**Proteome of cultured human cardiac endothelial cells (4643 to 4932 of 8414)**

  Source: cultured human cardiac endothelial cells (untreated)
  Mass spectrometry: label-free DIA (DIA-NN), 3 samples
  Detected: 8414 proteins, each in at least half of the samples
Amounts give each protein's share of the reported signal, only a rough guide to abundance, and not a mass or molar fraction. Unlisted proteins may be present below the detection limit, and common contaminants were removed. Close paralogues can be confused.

4643. TRIM65 E3 ubiquitin-protein ligase TRIM65 [Q6PJ69] | 14 ppm
4644. GDE1 Glycerophosphodiester phosphodiesterase 1 [Q9NZC3] | 14 ppm
4645. LIMD1 LIM domain-containing protein 1 [Q9UGP4] | 14 ppm
4646. DAAM1 Disheveled-associated activator of morphogenesis 1 [Q9Y4D1] | 14 ppm
4647. ULK3 Serine/threonine-protein kinase ULK3 [Q6PHR2] | 14 ppm
4648. UGGT2 UDP-glucose:glycoprotein glucosyltransferase 2 [Q9NYU1] | 14 ppm
4649. DNTTIP2 Deoxynucleotidyltransferase terminal-interacting protein 2 [Q5QJE6] | 14 ppm
4650. INTS9 Integrator complex subunit 9 [Q9NV88] | 14 ppm
4651. GTF2B Transcription initiation factor IIB [Q00403] | 14 ppm
4652. TMEM161A Transmembrane protein 161A [Q9NX61] | 14 ppm
4653. TFIP11 Tuftelin-interacting protein 11 [Q9UBB9] | 14 ppm
4654. RNF40 E3 ubiquitin-protein ligase BRE1B [O75150] | 14 ppm
4655. KCTD10 BTB/POZ domain-containing adapter for CUL3-mediated RhoA degradation protein 3 [Q9H3F6] | 14 ppm
4656. CDK1 Cyclin-dependent kinase 1 [P06493] | 14 ppm
4657. SMC4 Structural maintenance of chromosomes protein 4 [Q9NTJ3] | 14 ppm
4658. WDR4 tRNA (guanine-N(7)-)-methyltransferase non-catalytic subunit WDR4 [P57081] | 14 ppm
4659. GGNBP2 Gametogenetin-binding protein 2 [Q9H3C7] | 14 ppm
4660. KIRREL1 Kin of IRRE-like protein 1 [Q96J84] | 13 ppm
4661. XPC DNA repair protein complementing XP-C cells [Q01831] | 13 ppm
4662. PDRG1 p53 and DNA damage-regulated protein 1 [Q9NUG6] | 13 ppm
4663. DHX40 Probable ATP-dependent RNA helicase DHX40 [Q8IX18] | 13 ppm
4664. ARRDC1 Arrestin domain-containing protein 1 [Q8N5I2] | 13 ppm
4665. MAPK12 Mitogen-activated protein kinase 12 [P53778] | 13 ppm
4666. CHKB Choline/ethanolamine kinase [Q9Y259] | 13 ppm
4667. SPATS2L SPATS2-like protein [Q9NUQ6] | 13 ppm
4668. DHODH Dihydroorotate dehydrogenase (quinone), mitochondrial [Q02127] | 13 ppm
4669. ANAPC1 Anaphase-promoting complex subunit 1 [Q9H1A4] | 13 ppm
4670. SGPL1 Sphingosine-1-phosphate lyase 1 [O95470] | 13 ppm
4671. OXSM 3-oxoacyl-[acyl-carrier-protein] synthase, mitochondrial [Q9NWU1] | 13 ppm
4672. SDHD Succinate dehydrogenase [ubiquinone] cytochrome b small subunit, mitochondrial [O14521] | 13 ppm
4673. TERF2IP Telomeric repeat-binding factor 2-interacting protein 1 [Q9NYB0] | 13 ppm
4674. B3GLCT Beta-1,3-glucosyltransferase [Q6Y288] | 13 ppm
4675. TRAPPC6B Trafficking protein particle complex subunit 6B [Q86SZ2] | 13 ppm
4676. ASF1A Histone chaperone ASF1A [Q9Y294] | 13 ppm
4677. MCAT Malonyl-CoA-acyl carrier protein transacylase, mitochondrial [Q8IVS2] | 13 ppm
4678. DNAJC16 DnaJ homolog subfamily C member 16 [Q9Y2G8] | 13 ppm
4679. CDCP1 CUB domain-containing protein 1 [Q9H5V8] | 13 ppm
4680. NLE1 Notchless protein homolog 1 [Q9NVX2] | 13 ppm
4681. MSH3 DNA mismatch repair protein Msh3 [P20585] | 13 ppm
4682. TMED8 Protein TMED8 [Q6PL24] | 13 ppm
4683. COG3 Conserved oligomeric Golgi complex subunit 3 [Q96JB2] | 13 ppm
4684. NIPBL Nipped-B-like protein [Q6KC79] | 13 ppm
4685. GFER FAD-linked sulfhydryl oxidase ALR [P55789] | 13 ppm
4686. CDS2 Phosphatidate cytidylyltransferase 2 [O95674] | 13 ppm
4687. SMC2 Structural maintenance of chromosomes protein 2 [O95347] | 13 ppm
4688. SCARB1 Scavenger receptor class B member 1 [Q8WTV0] | 13 ppm
4689. DGLUCY D-glutamate cyclase, mitochondrial [Q7Z3D6] | 13 ppm
4690. EXT2 Exostosin-2 [Q93063] | 13 ppm
4691. PDE4D 3',5'-cyclic-AMP phosphodiesterase 4D [Q08499] | 13 ppm
4692. TRMT2A tRNA (uracil-5-)-methyltransferase homolog A [Q8IZ69] | 13 ppm
4693. EIF1AD Probable RNA-binding protein EIF1AD [Q8N9N8] | 13 ppm
4694. USP19 Ubiquitin carboxyl-terminal hydrolase 19 [O94966] | 13 ppm
4695. GNA14 Guanine nucleotide-binding protein subunit alpha-14 [O95837] | 13 ppm
4696. MCM2 DNA replication licensing factor MCM2 [P49736] | 13 ppm
4697. CHD3 Chromodomain-helicase-DNA-binding protein 3 [Q12873] | 13 ppm
4698. QRSL1 Glutamyl-tRNA(Gln) amidotransferase subunit A, mitochondrial [Q9H0R6] | 13 ppm
4699. TENM3 Teneurin-3 [Q9P273] | 13 ppm
4700. ARHGAP25 Rho GTPase-activating protein 25 [P42331] | 13 ppm
4701. ATF7IP Activating transcription factor 7-interacting protein 1 [Q6VMQ6] | 13 ppm
4702. RNF149 E3 ubiquitin-protein ligase RNF149 [Q8NC42] | 13 ppm
4703. MCL1 Induced myeloid leukemia cell differentiation protein Mcl-1 [Q07820] | 13 ppm
4704. NF1 Neurofibromin [P21359] | 13 ppm
4705. PHC2 Polyhomeotic-like protein 2 [Q8IXK0] | 13 ppm
4706. CCDC181 Coiled-coil domain-containing protein 181 [Q5TID7] | 13 ppm
4707. MDN1 Midasin [Q9NU22] | 13 ppm
4708. GTF2E2 Transcription initiation factor IIE subunit beta [P29084] | 13 ppm
4709. TMEM230 Transmembrane protein 230 [Q96A57] | 13 ppm
4710. MDP1 Magnesium-dependent phosphatase 1 [Q86V88] | 13 ppm
4711. RAB27B/RAB27A Ras-related protein Rab-27B [O00194] | 13 ppm
4712. CCDC9B Coiled-coil domain-containing protein 9B [Q6ZUT6] | 13 ppm
4713. HPS6 BLOC-2 complex member HPS6 [Q86YV9] | 13 ppm
4714. NUMBL Numb-like protein [Q9Y6R0] | 13 ppm
4715. PPP3R1 Calcineurin subunit B type 1 [P63098] | 13 ppm
4716. BPHL Serine hydrolase BPHL [Q86WA6] | 13 ppm
4717. GALT Galactose-1-phosphate uridylyltransferase [P07902] | 13 ppm
4718. MED24 Mediator of RNA polymerase II transcription subunit 24 [O75448] | 13 ppm
4719. DNAJB12 DnaJ homolog subfamily B member 12 [Q9NXW2] | 13 ppm
4720. ACADS Short-chain specific acyl-CoA dehydrogenase, mitochondrial [P16219] | 13 ppm
4721. POM121C/POM121 Nuclear envelope pore membrane protein POM 121C [A8CG34] | 13 ppm
4722. UBR1 E3 ubiquitin-protein ligase UBR1 [Q8IWV7] | 13 ppm
4723. ZMYND8 MYND-type zinc finger-containing chromatin reader ZMYND8 [Q9ULU4] | 13 ppm
4724. C6orf120 UPF0669 protein C6orf120 [Q7Z4R8] | 13 ppm
4725. MED30 Mediator of RNA polymerase II transcription subunit 30 [Q96HR3] | 13 ppm
4726. WRNIP1 ATPase WRNIP1 [Q96S55] | 13 ppm
4727. POLR2J DNA-directed RNA polymerase II subunit RPB11-a [P52435] | 13 ppm
4728. GTF2H2/GTF2H2C General transcription factor IIH subunit 2 [Q13888] | 13 ppm
4729. NAAA N-acylethanolamine-hydrolyzing acid amidase [Q02083] | 13 ppm
4730. ETFDH Electron transfer flavoprotein-ubiquinone oxidoreductase, mitochondrial [Q16134] | 13 ppm
4731. ACSS1 Acetyl-coenzyme A synthetase 2-like, mitochondrial [Q9NUB1] | 13 ppm
4732. ADAMTS18 A disintegrin and metalloproteinase with thrombospondin motifs 18 [Q8TE60] | 13 ppm
4733. B3GNT2 N-acetyllactosaminide beta-1,3-N-acetylglucosaminyltransferase 2 [Q9NY97] | 13 ppm
4734. AP5M1 AP-5 complex subunit mu-1 [Q9H0R1] | 13 ppm
4735. FASTKD5 FAST kinase domain-containing protein 5, mitochondrial [Q7L8L6] | 13 ppm
4736. LIG3 DNA ligase 3 [P49916] | 13 ppm
4737. NAXD ATP-dependent (S)-NAD(P)H-hydrate dehydratase [Q8IW45] | 13 ppm
4738. PALLD Palladin [Q8WX93] | 13 ppm
4739. SUGP2 SURP and G-patch domain-containing protein 2 [Q8IX01] | 13 ppm
4740. CASP8 Caspase-8 [Q14790] | 13 ppm
4741. RABGEF1 Rab5 GDP/GTP exchange factor [Q9UJ41] | 13 ppm
4742. ABT1 Activator of basal transcription 1 [Q9ULW3] | 13 ppm
4743. FBLN2 Fibulin-2 [P98095] | 13 ppm
4744. SPAST Spastin [Q9UBP0] | 13 ppm
4745. NRF1 Nuclear respiratory factor 1 [Q16656] | 13 ppm
4746. MMP15 Matrix metalloproteinase-15 [P51511] | 13 ppm
4747. MAP3K11 Mitogen-activated protein kinase kinase kinase 11 [Q16584] | 13 ppm
4748. F8 Coagulation factor VIII [P00451] | 13 ppm
4749. TJAP1 Tight junction-associated protein 1 [Q5JTD0] | 13 ppm
4750. WDR45 WD repeat domain phosphoinositide-interacting protein 4 [Q9Y484] | 13 ppm
4751. TMEM41B Transmembrane protein 41B [Q5BJD5] | 13 ppm
4752. FAM210A Protein FAM210A [Q96ND0] | 13 ppm
4753. OSBPL5 Oxysterol-binding protein-related protein 5 [Q9H0X9] | 13 ppm
4754. RIOK3 Serine/threonine-protein kinase RIO3 [O14730] | 13 ppm
4755. PCDHGA12/PCDHGC3/PCDHGB4/… Protocadherin gamma-A12 [O60330] | 13 ppm
4756. MAN2A2 Alpha-mannosidase 2x [P49641] | 13 ppm
4757. ZC3H4 Zinc finger CCCH domain-containing protein 4 [Q9UPT8] | 13 ppm
4758. VMA22 Vacuolar ATPase assembly protein VMA22 [Q96NT0] | 13 ppm
4759. RNF114 E3 ubiquitin-protein ligase RNF114 [Q9Y508] | 13 ppm
4760. PPAT Amidophosphoribosyltransferase [Q06203] | 13 ppm
4761. RAPGEF2 Rap guanine nucleotide exchange factor 2 [Q9Y4G8] | 13 ppm
4762. DHRSX Polyprenol dehydrogenase [Q8N5I4] | 13 ppm
4763. APH1A Gamma-secretase subunit APH-1A [Q96BI3] | 13 ppm
4764. NADK2 NAD kinase 2, mitochondrial [Q4G0N4] | 13 ppm
4765. TRMT1L tRNA (guanine(27)-N(2))-dimethyltransferase [Q7Z2T5] | 13 ppm
4766. GXYLT1 Glucoside xylosyltransferase 1 [Q4G148] | 13 ppm
4767. CCPG1 Cell cycle progression protein 1 [Q9ULG6] | 13 ppm
4768. ITCH E3 ubiquitin-protein ligase Itchy homolog [Q96J02] | 13 ppm
4769. MFGE8 Lactadherin [Q08431] | 13 ppm
4770. SLC7A1 High affinity cationic amino acid transporter 1 [P30825] | 13 ppm
4771. ZC3H18 Zinc finger CCCH domain-containing protein 18 [Q86VM9] | 13 ppm
4772. CANT1 Soluble calcium-activated nucleotidase 1 [Q8WVQ1] | 13 ppm
4773. VHL von Hippel-Lindau disease tumor suppressor [P40337] | 13 ppm
4774. TRPT1 tRNA 2'-phosphotransferase 1 [Q86TN4] | 13 ppm
4775. CRLF3 Cytokine receptor-like factor 3 [Q8IUI8] | 13 ppm
4776. SMURF2 E3 ubiquitin-protein ligase SMURF2 [Q9HAU4] | 13 ppm
4777. CBLL1 E3 ubiquitin-protein ligase Hakai [Q75N03] | 13 ppm
4778. FGGY FGGY carbohydrate kinase domain-containing protein [Q96C11] | 13 ppm
4779. LNPK Endoplasmic reticulum junction formation protein lunapark [Q9C0E8] | 13 ppm
4780. SRBD1 S1 RNA-binding domain-containing protein 1 [Q8N5C6] | 13 ppm
4781. CLDN11 Claudin-11 [O75508] | 13 ppm
4782. NAA40 N-alpha-acetyltransferase 40 [Q86UY6] | 13 ppm
4783. MEAF6 Chromatin modification-related protein MEAF6 [Q9HAF1] | 13 ppm
4784. ARHGAP27 Rho GTPase-activating protein 27 [Q6ZUM4] | 13 ppm
4785. PXDC1 PX domain-containing protein 1 [Q5TGL8] | 13 ppm
4786. NT5C 5'(3')-deoxyribonucleotidase, cytosolic type [Q8TCD5] | 13 ppm
4787. MORC3 MORC family CW-type zinc finger protein 3 [Q14149] | 13 ppm
4788. SEC22A Vesicle-trafficking protein SEC22a [Q96IW7] | 13 ppm
4789. EXD2 Exonuclease 3'-5' domain-containing protein 2 [Q9NVH0] | 13 ppm
4790. SPATS2 Spermatogenesis-associated serine-rich protein 2 [Q86XZ4] | 13 ppm
4791. TSPAN18 Tetraspanin-18 [Q96SJ8] | 13 ppm
4792. TM7SF2 Delta(14)-sterol reductase TM7SF2 [O76062] | 13 ppm
4793. MTM1 Myotubularin [Q13496] | 13 ppm
4794. SUSD5 Sushi domain-containing protein 5 [O60279] | 13 ppm
4795. AACS Acetoacetyl-CoA synthetase [Q86V21] | 13 ppm
4796. ATRAID All-trans retinoic acid-induced differentiation factor [Q6UW56] | 13 ppm
4797. TIMP2 Metalloproteinase inhibitor 2 [P16035] | 13 ppm
4798. SELENOI Ethanolaminephosphotransferase 1 [Q9C0D9] | 13 ppm
4799. NSUN4 5-cytosine rRNA methyltransferase NSUN4 [Q96CB9] | 13 ppm
4800. ABCB6 ATP-binding cassette sub-family B member 6 [Q9NP58] | 13 ppm
4801. PHYKPL 5-phosphohydroxy-L-lysine phospho-lyase [Q8IUZ5] | 13 ppm
4802. BRAP BRCA1-associated protein [Q7Z569] | 12 ppm
4803. DYNLL2 Dynein light chain 2, cytoplasmic [Q96FJ2] | 12 ppm
4804. RSPRY1 RING finger and SPRY domain-containing protein 1 [Q96DX4] | 12 ppm
4805. GPSM1 G-protein-signaling modulator 1 [Q86YR5] | 12 ppm
4806. C15orf40 UPF0235 protein C15orf40 [Q8WUR7] | 12 ppm
4807. CYTH1 Cytohesin-1 [Q15438] | 12 ppm
4808. MCCC1 Methylcrotonoyl-CoA carboxylase subunit alpha, mitochondrial [Q96RQ3] | 12 ppm
4809. IFI44L Interferon-induced protein 44-like [Q53G44] | 12 ppm
4810. SHKBP1 SH3KBP1-binding protein 1 [Q8TBC3] | 12 ppm
4811. COIL Coilin [P38432] | 12 ppm
4812. MCM3AP Germinal-center associated nuclear protein [O60318] | 12 ppm
4813. KIN DNA/RNA-binding protein KIN17 [O60870] | 12 ppm
4814. MAN1A2 Mannosyl-oligosaccharide 1,2-alpha-mannosidase IB [O60476] | 12 ppm
4815. SERINC3 Serine incorporator 3 [Q13530] | 12 ppm
4816. UFSP2 Ufm1-specific protease 2 [Q9NUQ7] | 12 ppm
4817. DNAAF10 Dynein axonemal assembly factor 10 [Q96MX6] | 12 ppm
4818. POLR2K DNA-directed RNA polymerases I, II, and III subunit RPABC4 [P53803] | 12 ppm
4819. MTG1 Mitochondrial ribosome-associated GTPase 1 [Q9BT17] | 12 ppm
4820. MOSPD2 Motile sperm domain-containing protein 2 [Q8NHP6] | 12 ppm
4821. SLC2A3 Solute carrier family 2, facilitated glucose transporter member 3 [P11169] | 12 ppm
4822. BAIAP2 BAR/IMD domain-containing adapter protein 2 [Q9UQB8] | 12 ppm
4823. FADS1 Acyl-CoA (8-3)-desaturase [O60427] | 12 ppm
4824. MAPK7 Mitogen-activated protein kinase 7 [Q13164] | 12 ppm
4825. PPIAL4C/PPIAL4G Peptidyl-prolyl cis-trans isomerase A-like 4C [A0A0B4J2A2] | 12 ppm
4826. GPRC5B G-protein coupled receptor family C group 5 member B [Q9NZH0] | 12 ppm
4827. FAM91A1 Protein FAM91A1 [Q658Y4] | 12 ppm
4828. CAMKK2 Calcium/calmodulin-dependent protein kinase kinase 2 [Q96RR4] | 12 ppm
4829. CNOT6L CCR4-NOT transcription complex subunit 6-like [Q96LI5] | 12 ppm
4830. METAP2 Methionine aminopeptidase 2 [P50579] | 12 ppm
4831. ITGA11 Integrin alpha-11 [Q9UKX5] | 12 ppm
4832. SYNJ1 Synaptojanin-1 [O43426] | 12 ppm
4833. BAG4 BAG family molecular chaperone regulator 4 [O95429] | 12 ppm
4834. MPHOSPH6 M-phase phosphoprotein 6 [Q99547] | 12 ppm
4835. RCC1L RCC1-like G exchanging factor-like protein [Q96I51] | 12 ppm
4836. GATAD2B Transcriptional repressor p66-beta [Q8WXI9] | 12 ppm
4837. DNMT1 DNA (cytosine-5)-methyltransferase 1 [P26358] | 12 ppm
4838. EMILIN1 EMILIN-1 [Q9Y6C2] | 12 ppm
4839. TTC7B Tetratricopeptide repeat protein 7B [Q86TV6] | 12 ppm
4840. ATAT1 Alpha-tubulin N-acetyltransferase 1 [Q5SQI0] | 12 ppm
4841. SLC26A11 Sodium-independent sulfate anion transporter [Q86WA9] | 12 ppm
4842. TTC4 Tetratricopeptide repeat protein 4 [O95801] | 12 ppm
4843. NCOA7 Nuclear receptor coactivator 7 [Q8NI08] | 12 ppm
4844. AK6 Adenylate kinase isoenzyme 6 [Q9Y3D8] | 12 ppm
4845. CD82 CD82 antigen [P27701] | 12 ppm
4846. ZNHIT2 Zinc finger HIT domain-containing protein 2 [Q9UHR6] | 12 ppm
4847. MRPL48 Large ribosomal subunit protein mL48 [Q96GC5] | 12 ppm
4848. ATRX Transcriptional regulator ATRX [P46100] | 12 ppm
4849. NBEAL2 Neurobeachin-like protein 2 [Q6ZNJ1] | 12 ppm
4850. MRPS21 Small ribosomal subunit protein bS21m [P82921] | 12 ppm
4851. ZC3H11A Zinc finger CCCH domain-containing protein 11A [O75152] | 12 ppm
4852. ALKBH5 RNA demethylase ALKBH5 [Q6P6C2] | 12 ppm
4853. ELOVL5 Very long chain fatty acid elongase 5 [Q9NYP7] | 12 ppm
4854. MTHFR Methylenetetrahydrofolate reductase (NADPH) [P42898] | 12 ppm
4855. DDX20 Probable ATP-dependent RNA helicase DDX20 [Q9UHI6] | 12 ppm
4856. SS18 Protein SSXT [Q15532] | 12 ppm
4857. STX2 Syntaxin-2 [P32856] | 12 ppm
4858. TTC27 Tetratricopeptide repeat protein 27 [Q6P3X3] | 12 ppm
4859. SLC38A2 Sodium-coupled neutral amino acid symporter 2 [Q96QD8] | 12 ppm
4860. MED17 Mediator of RNA polymerase II transcription subunit 17 [Q9NVC6] | 12 ppm
4861. PAM Peptidyl-glycine alpha-amidating monooxygenase [P19021] | 12 ppm
4862. OTUD4 OTU domain-containing protein 4 [Q01804] | 12 ppm
4863. MPV17 Mitochondrial inner membrane protein Mpv17 [P39210] | 12 ppm
4864. DNAJC17 DnaJ homolog subfamily C member 17 [Q9NVM6] | 12 ppm
4865. SRFBP1 Serum response factor-binding protein 1 [Q8NEF9] | 12 ppm
4866. RFC4 Replication factor C subunit 4 [P35249] | 12 ppm
4867. MED18 Mediator of RNA polymerase II transcription subunit 18 [Q9BUE0] | 12 ppm
4868. TBCK TBC domain-containing protein kinase-like protein [Q8TEA7] | 12 ppm
4869. RIOX1 Ribosomal oxygenase 1 [Q9H6W3] | 12 ppm
4870. SLC39A10 Zinc transporter ZIP10 [Q9ULF5] | 12 ppm
4871. SRPX2 Sushi repeat-containing protein SRPX2 [O60687] | 12 ppm
4872. AGAP3 Arf-GAP with GTPase, ANK repeat and PH domain-containing protein 3 [Q96P47] | 12 ppm
4873. SMAP2 Stromal membrane-associated protein 2 [Q8WU79] | 12 ppm
4874. STXBP5 Syntaxin-binding protein 5 [Q5T5C0] | 12 ppm
4875. TOMM20 Mitochondrial import receptor subunit TOM20 homolog [Q15388] | 12 ppm
4876. LYRM7 Complex III assembly factor LYRM7 [Q5U5X0] | 12 ppm
4877. R3HCC1 R3H and coiled-coil domain-containing protein 1 [Q9Y3T6] | 12 ppm
4878. CSNK1G1 Casein kinase I isoform gamma-1 [Q9HCP0] | 12 ppm
4879. ZC3H7A Zinc finger CCCH domain-containing protein 7A [Q8IWR0] | 12 ppm
4880. GTF3C3 General transcription factor 3C polypeptide 3 [Q9Y5Q9] | 12 ppm
4881. KXD1 KxDL motif-containing protein 1 [Q9BQD3] | 12 ppm
4882. C19orf47 Uncharacterized protein C19orf47 [Q8N9M1] | 12 ppm
4883. LEO1 RNA polymerase-associated protein LEO1 [Q8WVC0] | 12 ppm
4884. MYORG Myogenesis-regulating glycosidase [Q6NSJ0] | 12 ppm
4885. POLR3C DNA-directed RNA polymerase III subunit RPC3 [Q9BUI4] | 12 ppm
4886. ODR4 Protein odr-4 homolog [Q5SWX8] | 12 ppm
4887. CHUK Inhibitor of nuclear factor kappa-B kinase subunit alpha [O15111] | 12 ppm
4888. RNF185 E3 ubiquitin-protein ligase RNF185 [Q96GF1] | 12 ppm
4889. TANGO2 Transport and Golgi organization protein 2 homolog [Q6ICL3] | 12 ppm
4890. PLCD1 1-phosphatidylinositol 4,5-bisphosphate phosphodiesterase delta-1 [P51178] | 12 ppm
4891. RIN3 Ras and Rab interactor 3 [Q8TB24] | 12 ppm
4892. STX16 Syntaxin-16 [O14662] | 12 ppm
4893. L3MBTL3 Lethal(3)malignant brain tumor-like protein 3 [Q96JM7] | 12 ppm
4894. PLEKHM1 Pleckstrin homology domain-containing family M member 1 [Q9Y4G2] | 12 ppm
4895. NFATC2 Nuclear factor of activated T-cells, cytoplasmic 2 [Q13469] | 12 ppm
4896. FAT4 Protocadherin Fat 4 [Q6V0I7] | 12 ppm
4897. PEX13 Peroxisomal membrane protein PEX13 [Q92968] | 12 ppm
4898. STX18 Syntaxin-18 [Q9P2W9] | 12 ppm
4899. KIT Mast/stem cell growth factor receptor Kit [P10721] | 12 ppm
4900. CWC15 Spliceosome-associated protein CWC15 homolog [Q9P013] | 12 ppm
4901. C1GALT1 Glycoprotein-N-acetylgalactosamine 3-beta-galactosyltransferase 1 [Q9NS00] | 12 ppm
4902. RCE1 CAAX prenyl protease 2 [Q9Y256] | 12 ppm
4903. ANKLE2 Ankyrin repeat and LEM domain-containing protein 2 [Q86XL3] | 12 ppm
4904. GALC Galactocerebrosidase [P54803] | 12 ppm
4905. RBM33 RNA-binding protein 33 [Q96EV2] | 12 ppm
4906. SEPTIN4 Septin-4 [O43236] | 12 ppm
4907. TIMM29 Mitochondrial import inner membrane translocase subunit Tim29 [Q9BSF4] | 12 ppm
4908. METTL3 N(6)-adenosine-methyltransferase catalytic subunit METTL3 [Q86U44] | 12 ppm
4909. TBC1D2B TBC1 domain family member 2B [Q9UPU7] | 12 ppm
4910. PEAK1 Inactive tyrosine-protein kinase PEAK1 [Q9H792] | 12 ppm
4911. DHX57 Putative ATP-dependent RNA helicase DHX57 [Q6P158] | 12 ppm
4912. SNUPN Snurportin-1 [O95149] | 12 ppm
4913. RPL22L1 Ribosomal protein eL22-like [Q6P5R6] | 12 ppm
4914. MTIF2 Translation initiation factor IF-2, mitochondrial [P46199] | 12 ppm
4915. MBNL2 Muscleblind-like protein 2 [Q5VZF2] | 12 ppm
4916. UBA7 Ubiquitin-like modifier-activating enzyme 7 [P41226] | 12 ppm
4917. PDPK1 3-phosphoinositide-dependent protein kinase 1 [O15530] | 12 ppm
4918. SBF2 Myotubularin-related protein 13 [Q86WG5] | 12 ppm
4919. PIK3C2B Phosphatidylinositol 4-phosphate 3-kinase C2 domain-containing subunit beta [O00750] | 12 ppm
4920. COL13A1 Collagen alpha-1(XIII) chain [Q5TAT6] | 12 ppm
4921. PATL1 Protein PAT1 homolog 1 [Q86TB9] | 12 ppm
4922. TOE1 Target of EGR1 protein 1 [Q96GM8] | 12 ppm
4923. SCAF1 Splicing factor, arginine/serine-rich 19 [Q9H7N4] | 12 ppm
4924. SPOUT1 28S rRNA (uridine-N(3))-methyltransferase [Q5T280] | 12 ppm
4925. RAI1 Retinoic acid-induced protein 1 [Q7Z5J4] | 12 ppm
4926. MTFP1 Mitochondrial fission process protein 1 [Q9UDX5] | 12 ppm
4927. TAB1 TGF-beta-activated kinase 1 and MAP3K7-binding protein 1 [Q15750] | 12 ppm
4928. AIF1L Allograft inflammatory factor 1-like [Q9BQI0] | 12 ppm
4929. XPO6 Exportin-6 [Q96QU8] | 12 ppm
4930. LAMTOR4 Ragulator complex protein LAMTOR4 [Q0VGL1] | 12 ppm
4931. MED23 Mediator of RNA polymerase II transcription subunit 23 [Q9ULK4] | 12 ppm
4932. ZMAT2 Zinc finger matrin-type protein 2 [Q96NC0] | 12 ppm